## Mus musculus Zc4h2 (Zinc finger C4H2 domain-containing protein) [Q68FG0]

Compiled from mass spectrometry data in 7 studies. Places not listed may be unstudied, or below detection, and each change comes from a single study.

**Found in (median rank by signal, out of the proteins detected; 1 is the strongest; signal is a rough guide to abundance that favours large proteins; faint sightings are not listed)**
• brain: #4500 of 8100 (2 studies, 2500 to 6500)
• posterior presomitic mesoderm: #4500 of 7800 (1 study)
• astrocytes: #3800 of 5500 (1 study)
• blood progenitor cells: #4900 of 8300 (1 study)
• somites: #4800 of 7500 (1 study)
• anterior presomitic mesoderm: #5200 of 7500 (1 study)

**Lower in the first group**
• Compound 27 Elovl1 inhibitor (5 days) vs vehicle [cytoplasmic fraction of bone marrow cells from INR leukemic mice co-cultured with bone marrow endothelial cells]: 2.1-fold (n=3)
• Slc6a6 (TauT) knockout vs wild type [Lin-negative leukemia stem cells sorted from spleens of leukemic mice]: 1.7-fold (n=5)